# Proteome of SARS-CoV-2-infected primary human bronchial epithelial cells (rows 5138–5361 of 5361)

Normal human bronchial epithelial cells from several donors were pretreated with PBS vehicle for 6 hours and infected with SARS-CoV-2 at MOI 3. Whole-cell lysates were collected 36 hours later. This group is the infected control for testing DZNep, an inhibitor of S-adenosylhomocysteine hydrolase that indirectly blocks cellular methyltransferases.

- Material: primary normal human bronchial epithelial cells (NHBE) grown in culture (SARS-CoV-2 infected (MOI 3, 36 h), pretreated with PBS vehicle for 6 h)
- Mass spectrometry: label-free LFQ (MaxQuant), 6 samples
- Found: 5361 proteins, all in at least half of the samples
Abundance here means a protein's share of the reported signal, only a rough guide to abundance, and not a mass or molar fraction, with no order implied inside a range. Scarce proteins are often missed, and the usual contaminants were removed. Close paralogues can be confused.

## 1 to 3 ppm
gene_name	description
ABCC4	ATP-binding cassette sub-family C member 4
AHDC1	Transcription factor Gibbin
AIF1L	Allograft inflammatory factor 1-like
ALG3	Dol-P-Man:Man(5)GlcNAc(2)-PP-Dol alpha-1,3-mannosyltransferase
ANKIB1	Ankyrin repeat and IBR domain-containing protein 1
ANPEP	Aminopeptidase N
ARIH2	E3 ubiquitin-protein ligase ARIH2
ARMC8	Armadillo repeat-containing protein 8
ATG4B	Cysteine protease ATG4B
ATP13A2	Polyamine-transporting ATPase 13A2
ATP13A3	Polyamine-transporting ATPase 13A3
ATRX	Transcriptional regulator ATRX
BAG2	BAG family molecular chaperone regulator 2
BCAS3	BCAS3 microtubule associated cell migration factor
BNIP1	Vesicle transport protein SEC20
BTBD9	BTB/POZ domain-containing protein 9
CASP2	Caspase-2
CD55	Complement decay-accelerating factor
CDKAL1	Threonylcarbamoyladenosine tRNA methylthiotransferase
CEP43	Centrosomal protein 43
CIAO2A	Cytosolic iron-sulfur assembly component 2A
CIB1	Calcium and integrin-binding protein 1
CITED4	Cbp/p300-interacting transactivator 4
CNTN1	Contactin-1
COBL	Protein cordon-bleu
COIL	Coilin
CPA1	Carboxypeptidase A1
CRCP	DNA-directed RNA polymerase III subunit RPC9
DCP1B	mRNA-decapping enzyme 1B
DDX3Y	ATP-dependent RNA helicase DDX3Y
ERAL1	GTPase Era, mitochondrial
ERCC3	General transcription and DNA repair factor IIH helicase/translocase subunit XPB
ETNK1	Ethanolamine kinase 1
EXT1	Exostosin-1
EXTL3	Exostosin-like 3
FAM120B	Constitutive coactivator of peroxisome proliferator-activated receptor gamma
FARS2	Phenylalanine--tRNA ligase, mitochondrial
FAS	Tumor necrosis factor receptor superfamily member 6
FBXW9	F-box/WD repeat-containing protein 9
FERRY3	Ferry endosomal RAB5 effector complex subunit 3
FN3K	Fructosamine-3-kinase
FOXK2	Forkhead box protein K2
GALNT4	Polypeptide N-acetylgalactosaminyltransferase 4
GDPGP1	GDP-D-glucose phosphorylase 1
GNL3L	Guanine nucleotide-binding protein-like 3-like protein
GPX2	Glutathione peroxidase 2
GUF1	Translation factor GUF1, mitochondrial
HBEGF	Proheparin-binding EGF-like growth factor
HECA	Headcase protein homolog
HERC2	E3 ubiquitin-protein ligase HERC2
HERPUD2	Homocysteine-responsive endoplasmic reticulum-resident ubiquitin-like domain member 2 protein
HSCB	Iron-sulfur cluster co-chaperone protein HscB
HSD17B8	(3R)-3-hydroxyacyl-CoA dehydrogenase
IDUA	Alpha-L-iduronidase
IFIT3	Interferon-induced protein with tetratricopeptide repeats 3
IL4R	Interleukin-4 receptor subunit alpha
INAVA	Innate immunity activator protein
IQSEC1	IQ motif and SEC7 domain-containing protein 1
ISY1	Pre-mRNA-splicing factor ISY1 homolog
KIFAP3	Kinesin-associated protein 3
KIRREL1	Kin of IRRE-like protein 1
KRTCAP3	Keratinocyte-associated protein 3
LARP1B	La-related protein 1B
LDAH	Lipid droplet-associated hydrolase
LMTK2	Serine/threonine-protein kinase LMTK2
LRRC41	Leucine-rich repeat-containing protein 41
LTBP2	Latent-transforming growth factor beta-binding protein 2
MAGED1	Melanoma-associated antigen D1
MARS2	Methionine--tRNA ligase, mitochondrial
METTL16	RNA N(6)-adenosine-methyltransferase METTL16
MEX3D	RNA-binding protein MEX3D
MGRN1	E3 ubiquitin-protein ligase MGRN1
MRPL52	Large ribosomal subunit protein mL52
MSLN	Mesothelin
MYCBP2	E3 ubiquitin-protein ligase MYCBP2
NDUFAF6	NADH dehydrogenase (ubiquinone) complex I, assembly factor 6
NDUFB1	NADH dehydrogenase [ubiquinone] 1 beta subcomplex subunit 1
NECAP1	Adaptin ear-binding coat-associated protein 1
NHS	Actin remodeling regulator NHS
NLE1	Notchless protein homolog 1
NLRX1	NLR family member X1
NOL12	Nucleolar protein 12
NRP2	Neuropilin-2
NSUN5P2/NSUN5/NSUN5P1	Putative methyltransferase NSUN5C
NUDT4	Diphosphoinositol polyphosphate phosphohydrolase 2
ORC4	Origin recognition complex subunit 4
PDZK1IP1	PDZK1-interacting protein 1
PEX6	Peroxisomal ATPase PEX6
PINX1	PIN2/TERF1-interacting telomerase inhibitor 1
PIP4P1	Type 1 phosphatidylinositol 4,5-bisphosphate 4-phosphatase
POLR1A	DNA-directed RNA polymerase I subunit RPA1
POSTN	Periostin
PPIL2	RING-type E3 ubiquitin-protein ligase PPIL2
PRPF38B	Pre-mRNA-splicing factor 38B
PRSS23	Serine protease 23
RIDA	2-iminobutanoate/2-iminopropanoate deaminase
RINT1	RAD50-interacting protein 1
RIOK2	Serine/threonine-protein kinase RIO2
RIT1	GTP-binding protein Rit1
RNF216	E3 ubiquitin-protein ligase RNF216
RNF223	RING finger protein 223
RUNX1	Runt-related transcription factor 1
SBF2	Myotubularin-related protein 13
SEC22A	Vesicle-trafficking protein SEC22a
SERINC3	Serine incorporator 3
SESN2	Sestrin-2
SH3YL1	SH3 domain-containing YSC84-like protein 1
SHB	SH2 domain-containing adapter protein B
SLC2A8	Solute carrier family 2, facilitated glucose transporter member 8
SNIP1	Smad nuclear-interacting protein 1
SOWAHB	Ankyrin repeat domain-containing protein SOWAHB
TAF4	Transcription initiation factor TFIID subunit 4
TAF6	Transcription initiation factor TFIID subunit 6
TCF12/TCF4	Transcription factor 12
TCP11L2	T-complex protein 11-like protein 2
TGFBR2	TGF-beta receptor type-2
TIMM10B	Mitochondrial import inner membrane translocase subunit Tim10 B
TM7SF3	Transmembrane 7 superfamily member 3
TMEM120A	Transmembrane protein 120A
TMEM259	Membralin
TMUB2	Transmembrane and ubiquitin-like domain-containing protein 2
TOE1	Target of EGR1 protein 1
TPPP	Tubulin polymerization-promoting protein
TPRKB	EKC/KEOPS complex subunit TPRKB
TRRAP	Transformation/transcription domain-associated protein
TTF2	Transcription termination factor 2
TTL	Tubulin--tyrosine ligase
UCKL1	Uridine-cytidine kinase-like 1
UNC119	Protein unc-119 homolog A
USP30	Ubiquitin carboxyl-terminal hydrolase 30
VEZT	Vezatin
XPO6	Exportin-6
ZFP36	mRNA decay activator protein ZFP36
ZNF316	Zinc finger protein 316
ZSCAN18	Zinc finger and SCAN domain-containing protein 18

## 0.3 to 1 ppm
symbol	description
ACP3	Prostatic acid phosphatase
ANAPC5	Anaphase-promoting complex subunit 5
ANKRD27	Ankyrin repeat domain-containing protein 27
ARL2	ADP-ribosylation factor-like protein 2
ATP2B1	Plasma membrane calcium-transporting ATPase 1
B4GALT3	Beta-1,4-galactosyltransferase 3
BORCS5	BLOC-1-related complex subunit 5
C17orf75	Protein Njmu-R1
C2orf76	UPF0538 protein C2orf76
CCND2	G1/S-specific cyclin-D2
CD99L2	CD99 antigen-like protein 2
CDC23	Cell division cycle protein 23 homolog
CDK13	Cyclin-dependent kinase 13
CLIC2	Chloride intracellular channel protein 2
COQ6	Ubiquinone biosynthesis monooxygenase COQ6, mitochondrial
CPM	Carboxypeptidase M
CTU1	Cytoplasmic tRNA 2-thiolation protein 1
DAB2	Disabled homolog 2
DNAJB9	DnaJ homolog subfamily B member 9
DNAJC16	DnaJ homolog subfamily C member 16
DTWD1	tRNA-uridine aminocarboxypropyltransferase 1
DUSP4/DUSP2	Dual specificity protein phosphatase 4
ELP4	Elongator complex protein 4
EPDR1	Mammalian ependymin-related protein 1
ERCC4	DNA repair endonuclease XPF
EXPH5	Exophilin-5
FBXL15	F-box/LRR-repeat protein 15
FBXO42	F-box only protein 42
FCSK	L-fucose kinase
FUNDC2	FUN14 domain-containing protein 2
GDAP1	Ganglioside-induced differentiation-associated protein 1
GPNMB	Transmembrane glycoprotein NMB
GSPT2	Eukaryotic peptide chain release factor GTP-binding subunit ERF3B
HAUS5	HAUS augmin-like complex subunit 5
HEATR6	HEAT repeat-containing protein 6
HEMK2	Methyltransferase HEMK2
IFFO2	Intermediate filament family orphan 2
INSR	Insulin receptor
KANK4	KN motif and ankyrin repeat domain-containing protein 4
KIF23	Kinesin-like protein KIF23
KRI1	Protein KRI1 homolog
LONP2	Lon protease homolog 2, peroxisomal
LSP1	Lymphocyte-specific protein 1
MAGI1	Membrane-associated guanylate kinase, WW and PDZ domain-containing protein 1
MCUB	Calcium uniporter regulatory subunit MCUb, mitochondrial
METTL9	Protein-L-histidine N-pros-methyltransferase
MFAP5	Microfibrillar-associated protein 5
MPHOSPH8	M-phase phosphoprotein 8
MTUS1	Microtubule-associated tumor suppressor 1
NDUFA4	Cytochrome c oxidase subunit NDUFA4
NFIA	Nuclear factor 1 A-type
OSGEPL1	tRNA N6-adenosine threonylcarbamoyltransferase, mitochondrial
OSMR	Oncostatin-M-specific receptor subunit beta
PCCB	Propionyl-CoA carboxylase beta chain, mitochondrial
PDE7A	High affinity 3',5'-cyclic-AMP phosphodiesterase 7A
PDSS2	All trans-polyprenyl-diphosphate synthase PDSS2
PHAF1	Phagosome assembly factor 1
PITPNM3	Membrane-associated phosphatidylinositol transfer protein 3
POLA2	DNA polymerase alpha subunit B
PRODH	Proline dehydrogenase 1, mitochondrial
PUSL1	tRNA pseudouridine synthase-like 1
RACGAP1	Rac GTPase-activating protein 1
RAP1GAP2	Rap1 GTPase-activating protein 2
RARS2	Probable arginine--tRNA ligase, mitochondrial
RHOT1	Mitochondrial Rho GTPase 1
RIPK4	Receptor-interacting serine/threonine-protein kinase 4
RPAP2	Putative RNA polymerase II subunit B1 CTD phosphatase RPAP2
RUBCN	Run domain Beclin-1-interacting and cysteine-rich domain-containing protein
S100A3	Protein S100-A3
SAP130	Histone deacetylase complex subunit SAP130
SETDB1	Histone-lysine N-methyltransferase SETDB1
SIN3B	Paired amphipathic helix protein Sin3b
SLC26A6	Solute carrier family 26 member 6
SLC2A9	Solute carrier family 2, facilitated glucose transporter member 9
SLC39A14	Metal cation symporter ZIP14
SLC6A8	Sodium- and chloride-dependent creatine transporter 1
SOS2	Son of sevenless homolog 2
SPINK5	Serine protease inhibitor Kazal-type 5
SRBD1	S1 RNA-binding domain-containing protein 1
SUOX	Sulfite oxidase, mitochondrial
TATDN3	Deoxyribonuclease TATDN3
TTC38	Tetratricopeptide repeat protein 38
TTC39B	Tetratricopeptide repeat protein 39B
VASN	Vasorin
VKORC1L1	Vitamin K epoxide reductase complex subunit 1-like protein 1
WDR54	WD repeat-containing protein 54
XPR1	Solute carrier family 53 member 1
ZC3H12A/ZC3H12C	Endoribonuclease ZC3H12A

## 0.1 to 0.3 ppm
gene	protein_name
SH3TC1	SH3 domain and tetratricopeptide repeat-containing protein 1